Inner centromere protein (Incenp) in Mus musculus

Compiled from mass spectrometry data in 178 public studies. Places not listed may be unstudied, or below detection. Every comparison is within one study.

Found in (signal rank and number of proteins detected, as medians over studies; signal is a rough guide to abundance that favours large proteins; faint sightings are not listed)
* Th17 cells: #380 of 6000 (1 study)
* MIN6 cells: #660 of 8300 (1 study)
* induced regulatory T cells: #630 of 3800 (1 study)
* Th2 cells: #1000 of 7200 (2 studies, 1000 to 1100)
* MH22a cells: #1000 of 6300 (1 study)
* lymph node T cells: #1100 of 7000 (1 study)
* mIMCD-3 cells: #1100 of 4700 (1 study)
* CGR8 cells: #1400 of 6000 (1 study)
* E0771 cells: #1400 of 6000 (1 study)
* B cells: #1600 of 7500 (1 study)
* T-cell blasts: #1200 of 4100 (1 study)
* gastruloids: #1400 of 5000 (1 study)
* MutuDC cells: #1600 of 6400 (1 study)
* bone marrow inflammatory monocytes: #1800 of 6700 (1 study)
* pre-B cells: #1200 of 3100 (1 study)
* T cells: #1800 of 6800 (2 studies)
* cytotoxic T cells: #1800 of 6600 (5 studies, 1500 to 2200)
* Ba/F3 cells: #1800 of 5300 (2 studies, 1500 to 2100)
* CD8+ T cells: #2000 of 6600 (9 studies, middle half 1900 to 2400)
* J774A.1 cells: #1900 of 5900 (1 study)
* embryonic stem cells: #1700 of 5000 (21 studies, middle half 1400 to 2300)
* embryo: #1900 of 5700 (1 study)
* activated CD4+ T cells: #1700 of 4800 (1 study)
* pluripotent stem cells: #2200 of 7000 (1 study)
* bone marrow pro/pre-B cells: #1700 of 4200 (1 study)
* preCFU-E bone marrow progenitors: #1800 of 4400 (1 study)
* ML-1 cells: #2300 of 7000 (1 study)
* CD4+ T cells: #2200 of 6100 (5 studies, 2000 to 2900)
* blood progenitor cells: #2500 of 8300 (1 study)
* B16-F10 cells: #2400 of 7400 (1 study)
* posterior presomitic mesoderm: #2400 of 7400 (1 study)
* γδT17 cells: #2200 of 6100 (1 study)
* anterior presomitic mesoderm: #2500 of 7500 (1 study)
* femur: #2300 of 6200 (1 study)
* bone marrow-derived macrophages: #2300 of 6300 (3 studies, 1600 to 2900)
* skeletal muscle: #2000 of 4600 (1 study)
* blastocyst: #2100 of 5100 (2 studies, 1700 to 2500)
* head: #2300 of 5800 (1 study)
* Neuro-2a cells: #2500 of 6900 (3 studies, 2200 to 2600)
* pelvis: #2400 of 6100 (1 study)
* Pfa1 cells: #2000 of 4100 (1 study)
* spermatogonia: #2400 of 5900 (2 studies, 2000 to 2800)
* colon epithelium (Mus musculus with Citrobacter rodentium): #2500 of 6300 (1 study)
* lung adenocarcinoma cells: #2400 of 5500 (1 study)
* forearm bone: #2600 of 6400 (1 study)
* lung tumor: #2200 of 4400 (1 study)
* BMA3.1A7 cells: #2600 of 5500 (1 study)
* retinal progenitor cells: #2400 of 4700 (1 study)
* somites: #3100 of 7500 (1 study)
* BV-2 cells: #2800 of 6200 (3 studies, 2400 to 4200)
* macrophages: #2600 of 5500 (2 studies, 1700 to 3500)
* spleen: #3200 of 8100 (4 studies, 2500 to 6000)
* preMegE bone marrow progenitors: #2400 of 4200 (1 study)
* MEF cells: #2600 of 5100 (1 study)
* round spermatids: #3100 of 7000 (1 study)
* intestinal crypts: #2400 of 4100 (1 study)
* bone marrow monocytes: #2400 of 4100 (1 study)
* CLU177 cells: #2400 of 4100 (1 study)
* NIH-3T3 cells: #2900 of 5700 (3 studies, 2400 to 3900)
* leukemia stem cells: #3000 of 6100 (2 studies, 2600 to 3500)
* thymus: #3500 of 7900 (2 studies, 3300 to 3700)
* embryo head: #3400 of 7400 (1 study)
* hepatoma cells: #3700 of 8600 (1 study)
* muscle stem cells: #3400 of 6900 (1 study)
* colon epithelial cells: #3200 of 6200 (2 studies, 2300 to 4200)
* intestinal organoids: #2800 of 4600 (1 study)
* activated splenocytes: #3000 of 5000 (1 study)
* IMG microglial cells: #3700 of 7700 (2 studies, 3500 to 3900)
* AML cells: #3100 of 5600 (1 study)
* lineage-negative bone marrow cells: #2700 of 4000 (1 study)
* embryonic fibroblasts: #3400 of 6400 (13 studies, middle half 2200 to 4100)
* Hoxb8 progenitor cells: #2900 of 4800 (1 study)
* spermatocytes: #3600 of 7000 (1 study)
* fibroblasts: #3500 of 6400 (2 studies, 1900 to 5200)
* Hepa 1-6 cells: #3500 of 6100 (2 studies, 2700 to 4200)
* immortalized bone marrow-derived macrophages: #3400 of 5700 (2 studies, 3300 to 3400)
* LLC cells: #3400 of 5500 (1 study)
* heart: #3200 of 4900 (1 study)
* hematopoietic progenitor cells: #3800 of 6600 (1 study)
* pancreatic cancer organoids: #3400 of 5100 (1 study)
* neural stem cells: #3800 of 6000 (2 studies, 2100 to 5500)
* immortalized macrophages: #3400 of 4900 (1 study)
* RAW264.7 cells: #4000 of 6200 (1 study)
* pancreatic cancer cells: #4800 of 7100 (1 study)

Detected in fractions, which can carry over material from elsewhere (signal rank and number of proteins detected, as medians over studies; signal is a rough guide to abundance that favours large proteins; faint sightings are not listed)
* embryonic stem cells, mitotic chromosomes: #100 of 3100 (1 study)
* embryonic stem cells, chromatin: #300 of 3400 (6 studies, 200 to 450)
* pluripotent stem cells, chromatin: #520 of 5600 (1 study)
* early differentiated embryonic stem cells, chromatin: #530 of 4200 (1 study)
* embryonic stem cells, acid-extracted histones: #290 of 1200 (1 study)
* embryonic stem cells, nucleus: #590 of 4900 (2 studies, 560 to 620)
* pachytene/diplotene/diakinesis spermatocytes, chromatin: #390 of 2000 (1 study)
* epiblast stem cells, chromatin: #750 of 4000 (1 study)
* embryonic stem cells, nuclear extract: #950 of 3800 (1 study)

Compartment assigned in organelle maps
* nuclear chromatin: E14TG2a cells
* chromatin: E14TG2a cells

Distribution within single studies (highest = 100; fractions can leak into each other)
* blastocyst 100, morula 59, 8-cell embryo 58, 4-cell embryo 47, down to MII oocytes 27
* fractions of neural stem cells: nucleus 100, cytosol 16, whole 14

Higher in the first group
* primary B cells from mouse lymph nodes, activated in culture | LPS + IL-4 stimulation vs naive | quantified only in LPS + IL-4 (n=3)
* CD19+ B cells sorted from lymph nodes of adult C57BL/6 mice | LPS and IL-4 (24 h) vs naive | quantified only in LPS + IL-4 (n=3)
* B cells purified from lymph nodes of adult C57BL/6 mice | anti-CD40 (40 h) vs naive | quantified only in CD40 (n=3)
* B cells purified from lymph nodes of adult C57BL/6 mice | anti-CD40 + IL-4 (40 h) vs naive | quantified only in CD40 + IL-4 (n=3)
* B cells purified from lymph nodes of adult C57BL/6 mice | anti-IgM (40 h) vs naive | quantified only in IgM (n=3)
* B cells purified from lymph nodes of adult C57BL/6 mice | anti-IgM + anti-CD40 (40 h) vs naive | quantified only in IgM + CD40 (n=3); this study has 2 more such comparisons
* blastocysts from C57BL/6J female x PWK/PhJ male mice, cultured in vitro from 8-cell embryos vs full-grown oocytes of C57BL/6J female mice | blastocyst vs full-grown oocyte | quantified only in Blastocyst (n=2)
* mouse C3H10T1/2 cells | Acly shRNA knockdown vs control | 2.3-fold (n=3)
* activated OT-1 CD8 T cells expanded in culture from mouse lymph nodes, fixed and sorted by cell cycle phase | late G1 (high phospho-Rb) vs G0/early G1 (low phospho-Rb) | 1.8-fold (n=3)
* activated OT-1 CD8 T cells expanded in culture from mouse lymph nodes, fixed and sorted by cell cycle phase | S phase vs late G1 phase | 1.9-fold (n=3)
* activated OT-1 CD8 T cells expanded in culture from mouse lymph nodes, fixed and sorted by cell cycle phase | G2 and M phase vs late G1 phase | 2.4-fold (n=3)
* CD8+ T cells from wild-type mice | CD3/CD28 stimulation for 48 h vs not stimulated, Foxk1 knockout | 22-fold (n=4)
* EpCAM+ colonic epithelial cells sorted from distal colon of C57BL/6 mice | CRM12 C. rodentium-attached cells (6 dpi) vs uninfected | 1.3-fold (n=3)
* mouse embryonic fibroblasts and early iPSC colonies during reprogramming with Yamanaka factors | CYLD-deficient vs wild-type, day 3 of reprogramming | 1.5-fold (n=3)
* mouse embryonic fibroblasts and early iPSC colonies during reprogramming with Yamanaka factors | CYLD-deficient vs wild-type, day 4 of reprogramming | 2.3-fold (n=3)
* mouse embryonic stem cells (E14TG2a) differentiated towards epiblast-like cells | 24 h of epiblast-like cell induction vs untreated | 1.6-fold (n=4)
* epiblast-like cells differentiated for 48 h from mouse J1 embryonic stem cells vs naive mouse J1 embryonic stem cells cultured in 2i/LIF | epiblast-like cells (48 h differentiation) vs naive embryonic stem cells, both wild type | 2.7-fold (n=3)
* immortalized mouse macrophages with CRISPR MARCKS knockout | LPS (24 h) vs untreated, in MARCKS knockout cells | 2.4-fold (n=3)
* intestinal epithelial cells isolated from the colon of mice | wild-type Citrobacter rodentium infection vs uninfected | 2.8-fold (n=2)
* mouse embryonic fibroblast (MEF) cells | osmotic stress (sucrose 450 mosm/L, 24 h) vs control medium, both mock transfected | 1.6-fold (n=5)
* mouse embryonic fibroblast (MEF) cells | osmotic stress (sucrose 450 mosm/L, 24 h) vs control medium, both Bpgm knockdown | 1.8-fold (n=5)
* allograft tumors of mouse melanoma cells grown in C57BL/6 mice | Ndufs4 knockout vs non-targeting control | 1.6-fold (n=4)
* mouse NIH3T3 fibroblasts, fixed and sorted by cell cycle phase | G2 and M phase vs G1 phase | 5.4-fold (n=4)
* sorted male germ cells from mouse testis | early pachytene vs zygotene spermatocytes | 1.5-fold (n=3)
* sorted male germ cells from mouse testis | early diplotene vs late pachytene spermatocytes | 2.2-fold (n=3)

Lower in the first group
* splenic B cells from Cd23-cre mice activated for 24 h on CD40L-expressing feeder cells with IL-4 | Eif4a1 knockout vs wild type | 5.4-fold (n=3)
* splenic CD23+ B cells from mice, purified and stimulated in vitro | TLR9 ligand added vs none, in wild-type B cells stimulated with anti-IgM and anti-CD40 | 1.6-fold (n=4)
* splenic CD23+ B cells from mice, purified and stimulated in vitro | TLR9 ligand added vs none, in Rock1 knockout B cells stimulated with anti-IgM and anti-CD40 | 1.7-fold (n=4)
* mouse Ba/F3 cells expressing FLT3-ITD with the insertion in the juxtamembrane domain | quizartinib (24 h) vs untreated | 2.7-fold (n=4)
* mouse Ba/F3 cells expressing FLT3-ITD with the insertion in the tyrosine kinase domain | quizartinib (24 h) vs untreated | 2-fold (n=4)
* single pre-implantation mouse embryos | mTOR inhibitor (2 days) vs normal E4.5 | 3-fold (n=5)
* single pre-implantation mouse embryos | mTOR inhibitor (5 days) vs normal E4.5 | 2.3-fold (n=4)
* tibial bone marrow of adult male C57BL/6JCrl mice | adenine-induced chronic kidney disease vs control diet, both vehicle-treated | 1.8-fold (n=5)
* cytoplasmic fraction of bone marrow cells from INR leukemic mice co-cultured with bone marrow endothelial cells | Compound 27 Elovl1 inhibitor (5 days) vs vehicle | 1.7-fold (n=3)
* sorted CD45-intermediate B220-intermediate IgM-negative pro- and pre-B cell precursors from bone marrow of mice | leukemia with heterozygous mutant IL7R vs control pro/pre-B cells | 2-fold (n=3)
* sorted CD45-intermediate B220-intermediate IgM-negative pro- and pre-B cell precursors from bone marrow of mice | leukemia with homozygous mutant IL7R vs control pro/pre-B cells | 1.6-fold (n=3)
* primary CD4+ T cells from mice transduced with an empty vector | CD3/CD28 activation for 48 h vs non-stimulated, empty vector | 1.6-fold (n=4)
* CD8+ T cells from wild-type mice | Foxk1 knockout vs wild type, CD3/CD28 stimulation for 24 h | 1.7-fold (n=4)
* EpCAM+ colonic epithelial cells sorted from distal colon of C57BL/6 mice | C. rodentium-attached vs non-attached cells, wild-type infection at 6 dpi | 2.3-fold (n=3)
* EpCAM+ colonic epithelial cells sorted from distal colon of C57BL/6 mice | C. rodentium-attached vs non-attached cells, CRM12 infection at 6 dpi | 1.7-fold (n=3)
* mouse embryonic stem cell-derived gastruloids | 72 h vs 0 h | 1.9-fold (n=3)
* mouse embryonic stem cell-derived gastruloids | 96 h vs 0 h | 1.8-fold (n=3)
* mouse embryonic stem cell-derived gastruloids | 120 h vs 0 h | 2.1-fold (n=3)
* mini-gut organoids grown from mouse Lgr5+ intestinal stem cells in Matrigel | differentiated enterocyte-like state (Wnt inhibition with IWP-2) vs crypt-like state (Wnt stimulation with CHIR99021) | 1.6-fold (n=3)
* mini-gut organoids grown in Matrigel from mouse Lgr5+ intestinal stem cells | differentiated (Wnt inhibition, IWP-2) vs crypt-like (Wnt stimulation, CHIR99021) | 1.7-fold (n=3)
* J774.2 mouse macrophage cells | Mycobacterium tuberculosis infection (MOI 5, 24 h) vs uninfected | 2.9-fold (n=3)
* mouse macrophages in culture | Neisseria OMVs (50 µg/mL, 24 h) vs PBS | 11-fold (n=3)
* cultured primary mouse mast cells | IgE, IL-4 and IL-33 vs untreated | 2.8-fold (n=4)
* MutuDC dendritic cell line from mouse | CpG vs mock | 1.6-fold (n=3)
* NIH3T3 mouse fibroblast stable clones expressing human Erk1 | day 3 vs day 1 after plating, wild-type Erk1 | 3.1-fold (n=3)
* NIH3T3 mouse fibroblast stable clones expressing human Erk1 | day 3 vs day 1 after plating, Erk1 R84S | 2.3-fold (n=3)
* NIH3T3 mouse fibroblast stable clones expressing human Erk1 | day 3 vs day 1 after plating, Erk1 R84H | 2.8-fold (n=3)
* primary myoblasts isolated from mouse gastrocnemius muscle and expanded in culture | ERK inhibitor (24 h) vs DMSO | quantified only in DMSO control (n=3)
* mouse RAW264.7 macrophage cell line | IFN-γ and LPS (24 h) vs untreated | 7.9-fold (n=3, technical repeats)
* phagosomes isolated from RAW264.7 mouse macrophages | IFN-γ activation vs resting | quantified only in resting (n=3)
* RAW264.7-Dox-Cas9 mouse macrophage cells with Cas9 induced by doxycycline | LPS vs untreated, in ROSA control knockout cells | 1.9-fold (n=3)
* sorted male germ cells from mouse testis | round spermatids vs late diplotene spermatocytes | 3.1-fold (n=3)
* sorted male germ cells from mouse testis | zygotene vs leptotene spermatocytes | 1.6-fold (n=3)
* spleen of C57BL/6J mice | 4 weeks vs 1 week of age | 2.5-fold (n=10)
* spleen of C57BL/6J mice | 8 weeks vs 4 weeks of age | 2.8-fold (n=10)
* in vitro-expanded IL-17-producing γδ T cells from mouse lymph nodes | IL-1β and IL-23 (psoriatic) vs IL-7 alone (homeostatic) | 1.8-fold (n=12)

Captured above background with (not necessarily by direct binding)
* anti-HA pull-downs from mouse B3 pre-B cells | HA-IKZF1 wild-type pull-down vs control cells pull-down | 13-fold (n=3)
* streptavidin pull-downs of EdU-labelled DNA-bound proteins from murine polyomavirus-infected C57 mouse embryonic fibroblasts | EdU pulse-chase (2 h) vs DMSO control with 2 h chase | 93-fold (n=5)
* nuclear extracts of mouse embryonic stem cells incubated with beads | Klf2 pull-down vs control pull-down | 2.4-fold (n=2, technical repeats)
* anti-FLAG pull-downs from nuclear extracts of mouse E14 embryonic stem cells | Mta3-FLAG pull-down vs untagged control pull-down | 2.6-fold (n=3, technical repeats)
* streptavidin pull-downs of nuclear lysates from mouse embryonic stem cells expressing BASU-tagged constructs | CBX1 reader-BASU pull-down vs nuclear BASU alone | 4.5-fold (n=4)
* streptavidin pull-downs of nuclear lysates from mouse embryonic stem cells expressing BASU-tagged constructs | MBD1 MBD reader-BASU pull-down vs nuclear BASU alone | 16-fold (n=4)
* mitotic lysate pellet of metaphase-arrested mouse E14Tg2a embryonic stem cells | flow-sorted mitotic chromosomes vs mitotic lysate pellet | 10-fold (n=3)
* streptavidin pull-downs after antibody-targeted ProtA-Turbo biotinylation in mouse embryonic stem cells | H3K9me3-targeted ProtA-Turbo vs IgG-targeted control, in Suv39h wild-type cells | 2.5-fold (n=2)
* streptavidin pull-downs after antibody-targeted ProtA-Turbo biotinylation in mouse embryonic stem cells | H3K9me3-targeted ProtA-Turbo vs IgG-targeted control, in Suv39h1/2 double knockout cells | 2.1-fold (n=3)
* anti-FLAG pull-downs from DKO_0 mouse embryonic stem cells lacking Dnmt3a/3b after Dnmt1 knockdown reversal | Uhrf1-FLAG pull-down vs untagged control | quantified only in Uhrf1-FLAG (n=3)
* anti-TET1 ChIP-MS pull-downs from mouse embryonic stem cells grown in serum plus LIF | TET1 pull-down from wild-type cells vs Tet1 knockout cells | quantified only in wild type (n=3)
* ChIP pull-downs of crosslinked chromatin from mouse R1E embryonic stem cells | TRF2 ChIP vs IgG ChIP | 15-fold (n=4)
* EU-RNA click-chemistry pull-downs from mouse embryonic stem cells | EU-labelled vs no-EU control, 0 h of NANOG degradation | 2.6-fold (n=3)
* anti-EED pull-downs from mouse trophoblast stem cells | EED pull-down from wild-type vs Eed knockout cells | 2.4-fold (n=3)

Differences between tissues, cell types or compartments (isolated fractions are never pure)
* Mus musculus bone marrow monocytes | CD11b-high vs CD11b-low precursors, both from control mice | 1.8-fold lower (n=4)
* FACS-sorted cells from mouse embryonic stem cell-derived gastruloids | BFP-positive vs reporter-negative cells | 1.6-fold higher (n=3)
* mouse neural stem cells | nucleus vs whole cell input | 7.3-fold higher (n=4)
* mouse neural stem cells | nucleus vs cytosol | 5.6-fold higher (n=4)
* Mus musculus | preCFU-E vs preMegE, both wild type | 1.6-fold higher (n=3)
* Mus musculus T-cell blasts | TIS vs parental cell lysate | quantified only in CD4 T cells (n=3)
* Mus musculus T-cell blasts | exosomes vs parental cell lysate | 14-fold lower (n=3)
* Mus musculus T-cell blasts | TIS vs parental cell lysate | 8.7-fold lower (n=3)
* Mus musculus T-cell blasts | exosomes vs parental cell lysate | 4.5-fold lower (n=3)

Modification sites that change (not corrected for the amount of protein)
* S143 phosphorylation (Q9WU62): mouse Ba/F3 pro-B cells expressing JAK2 V617F | Ybx1 shRNA knockdown vs non-targeting shRNA | 1.7-fold higher (n=4)
* S147 phosphorylation (Q9WU62): mouse Ba/F3 pro-B cells expressing JAK2 | JAK2 V617F vs wild-type JAK2, both untreated | 3.2-fold lower (n=4)
* S147 phosphorylation (Q9WU62): mouse Ba/F3 cells expressing FLT3-ITD with the insertion in the juxtamembrane domain | quizartinib (24 h) vs untreated | 2-fold lower (n=4)
* S147 phosphorylation (Q9WU62): mouse NIH3T3 cell clones stably expressing human Erk1 | day 3 vs day 1 after plating, wild-type Erk1 | 4.1-fold lower (n=3)
* S147 phosphorylation (Q9WU62): mouse NIH3T3 cell clones stably expressing human Erk1 | day 3 vs day 1 after plating, Erk1 R84H | 2.3-fold lower (n=3)
* S147 phosphorylation (Q9WU62): mouse NIH3T3 cell clones stably expressing human Erk1 | day 3 vs day 1 after plating, Erk1 R84S | 2.5-fold lower (n=3)
* S190 phosphorylation (Q9WU62): mouse Ba/F3 pro-B cells expressing JAK2 V617F | Ybx1 shRNA knockdown vs non-targeting shRNA | 3.7-fold lower (n=4)
* S199 phosphorylation (Q9WU62): mouse Ba/F3 cells expressing FLT3-ITD with the insertion in the juxtamembrane domain | quizartinib (24 h) vs untreated | 2-fold lower (n=4)
* S218 phosphorylation (Q9WU62): mouse Ba/F3 pro-B cells expressing JAK2 | JAK2 V617F vs wild-type JAK2, both untreated | 1.7-fold lower (n=4)
* S218 phosphorylation (Q9WU62): mouse Ba/F3 cells expressing FLT3-ITD with the insertion in the juxtamembrane domain | quizartinib (24 h) vs untreated | 1.5-fold lower (n=4)
* S251 phosphorylation (Q9WU62): mouse embryonic stem cells grown in SILAC medium | etoposide (0.5 µM, 4 h) vs untreated | 1.9-fold higher (n=2)
* S259 phosphorylation (Q9WU62): ULK1/ULK2 double knockout mouse embryonic fibroblasts | HBSS starvation (1 h) vs fed DMEM, in ULK1-re-expressing cells | 1.9-fold lower (n=5)
* S259 phosphorylation (Q9WU62): quiescent primary lung fibroblasts from mice, grown to confluence in culture | 450 mOsm/l medium vs 350 mOsm/l control, both at 37 °C | 1.8-fold lower (n=2)
* S259 phosphorylation (Q9WU62): mouse NIH3T3 cell clones stably expressing human Erk1 | day 3 vs day 1 after plating, wild-type Erk1 | 5.3-fold lower (n=3)
* S273 phosphorylation (Q9WU62): mouse NIH3T3 cell clones stably expressing human Erk1 | day 3 vs day 1 after plating, wild-type Erk1 | 5.1-fold lower (n=3)
* S273 phosphorylation (Q9WU62): mouse NIH3T3 cell clones stably expressing human Erk1 | day 3 vs day 1 after plating, Erk1 R84H | 7-fold lower (n=3)
* S273 phosphorylation (Q9WU62): mouse NIH3T3 cell clones stably expressing human Erk1 | day 3 vs day 1 after plating, Erk1 R84S | 2.8-fold lower (n=3)
* S273 phosphorylation (Q9WU62): mouse NIH3T3 cell clones stably expressing human Erk1 | BVD-523 vs no inhibitor, Erk1 R84S, day 3 | 3.4-fold lower (n=3)
* S284 phosphorylation (Q9WU62): mouse Ba/F3 pro-B cells expressing JAK2 | EPO vs untreated, wild-type JAK2 | 1.6-fold higher (n=4)
* S284 phosphorylation (Q9WU62): mouse Ba/F3 pro-B cells expressing JAK2 | ruxolitinib and EPO vs EPO alone, wild-type JAK2 | 2.9-fold lower (n=4)
* S284 phosphorylation (Q9WU62): mouse NIH3T3 cell clones stably expressing human Erk1 | day 3 vs day 1 after plating, wild-type Erk1 | 5.8-fold lower (n=3)
* S284 phosphorylation (Q9WU62): mouse NIH3T3 cell clones stably expressing human Erk1 | day 3 vs day 1 after plating, Erk1 R84H | 14-fold lower (n=3)
* S284 phosphorylation (Q9WU62): mouse NIH3T3 cell clones stably expressing human Erk1 | day 3 vs day 1 after plating, Erk1 R84S | 3.9-fold lower (n=3)
* S284 phosphorylation (Q9WU62): mouse NIH3T3 cell clones stably expressing human Erk1 | BVD-523 vs no inhibitor, Erk1 R84S, day 3 | 6.4-fold lower (n=3)
* S284 phosphorylation (Q9WU62): mouse NMuMG mammary epithelial cells stably expressing the indicated construct | Fgfr2 lacking exon 18 overexpression vs GFP | 1.9-fold lower (n=4)
* S454 phosphorylation (Q9WU62): mouse Ba/F3 cells expressing FLT3-ITD with the insertion in the juxtamembrane domain | quizartinib (24 h) vs untreated | 6.6-fold lower (n=4)
* S454 phosphorylation (Q9WU62): mouse NIH3T3 cell clones stably expressing human Erk1 | day 3 vs day 1 after plating, Erk1 R84S | 5.7-fold lower (n=3)
* S72 phosphorylation (Q9WU62): mouse Ba/F3 pro-B cells expressing JAK2 | ruxolitinib and EPO vs EPO alone, wild-type JAK2 | 2.8-fold lower (n=4)
* S72 phosphorylation (Q9WU62): mouse Ba/F3 pro-B cells expressing JAK2 V617F | Ybx1 shRNA knockdown vs non-targeting shRNA | 2.6-fold higher (n=4)
* S72 phosphorylation (Q9WU62): mouse NIH3T3 cell clones stably expressing human Erk1 | day 3 vs day 1 after plating, wild-type Erk1 | 3.8-fold lower (n=3)
* S72 phosphorylation (Q9WU62): mouse NIH3T3 cell clones stably expressing human Erk1 | day 3 vs day 1 after plating, Erk1 R84H | 4.3-fold lower (n=3)
* S72 phosphorylation (Q9WU62): mouse NIH3T3 cell clones stably expressing human Erk1 | day 3 vs day 1 after plating, Erk1 R84S | 2.5-fold lower (n=3)
* S72 phosphorylation (Q9WU62): mouse NMuMG mammary epithelial cells stably expressing the indicated construct | full-length Fgfr2 overexpression vs GFP | 1.8-fold lower (n=4)
* S72 phosphorylation (Q9WU62): mouse NMuMG mammary epithelial cells stably expressing the indicated construct | Fgfr2 lacking exon 18 overexpression vs GFP | 2.2-fold lower (n=4)
* S766 phosphorylation (Q9WU62): mouse embryonic stem cells grown in SILAC medium | etoposide (0.5 µM, 4 h) vs untreated | 4.8-fold lower (n=2)
* S796 phosphorylation (Q9WU62): mouse Ba/F3 cells expressing FLT3-ITD with the insertion in the juxtamembrane domain | quizartinib (24 h) vs untreated | 5.7-fold lower (n=4)
* S799 phosphorylation (Q9WU62): mouse Ba/F3 cells expressing FLT3-ITD with the insertion in the juxtamembrane domain | quizartinib (24 h) vs untreated | 5.3-fold lower (n=4)
* S867 phosphorylation (Q9WU62): mouse embryonic stem cells grown in SILAC medium | etoposide (0.5 µM, 4 h) vs untreated | 2.8-fold lower (n=2)
* S91 phosphorylation (Q9WU62): mouse Ba/F3 pro-B cells expressing JAK2 | JAK2 V617F vs wild-type JAK2, both untreated | 4.3-fold lower (n=4)
* S91 phosphorylation (Q9WU62): mouse Ba/F3 pro-B cells expressing JAK2 | EPO vs untreated, wild-type JAK2 | 3.8-fold lower (n=4)
* S94 phosphorylation (Q9WU62): mouse Ba/F3 pro-B cells expressing JAK2 | JAK2 V617F vs wild-type JAK2, both untreated | 21-fold lower (n=4)
* S94 phosphorylation (Q9WU62): mouse Ba/F3 pro-B cells expressing JAK2 | EPO vs untreated, wild-type JAK2 | 3.8-fold lower (n=4)
* T215 phosphorylation (Q9WU62): mouse Ba/F3 pro-B cells expressing JAK2 V617F | MEK inhibitor vs DMSO | 1.7-fold lower (n=4)
* T215 and/or S218 phosphorylation (Q9WU62): mouse NIH3T3 cell clones stably expressing human Erk1 | day 3 vs day 1 after plating, wild-type Erk1 | 3.5-fold lower (n=3)
* T215 and/or S218 phosphorylation (Q9WU62): mouse NIH3T3 cell clones stably expressing human Erk1 | day 3 vs day 1 after plating, Erk1 R84H | 1.9-fold lower (n=3)
* T215 and/or S218 phosphorylation (Q9WU62): mouse NIH3T3 cell clones stably expressing human Erk1 | day 3 vs day 1 after plating, Erk1 R84S | 2.2-fold lower (n=3)
* T388 phosphorylation (Q9WU62): ULK1/ULK2 double knockout mouse embryonic fibroblasts | HBSS starvation (1 h) vs fed DMEM, in ULK1-re-expressing cells | 2-fold lower (n=5)
* T452 phosphorylation (Q9WU62): mouse Ba/F3 cells expressing FLT3-ITD with the insertion in the juxtamembrane domain | quizartinib (24 h) vs untreated | 1.9-fold lower (n=4)
* T59 phosphorylation (Q9WU62): mouse embryonic stem cells grown in SILAC medium | etoposide (0.5 µM, 4 h) vs untreated | 2.8-fold lower (n=2)
* T800 phosphorylation (Q9WU62): mouse Ba/F3 cells expressing FLT3-ITD with the insertion in the juxtamembrane domain | quizartinib (24 h) vs untreated | 11-fold lower (n=4)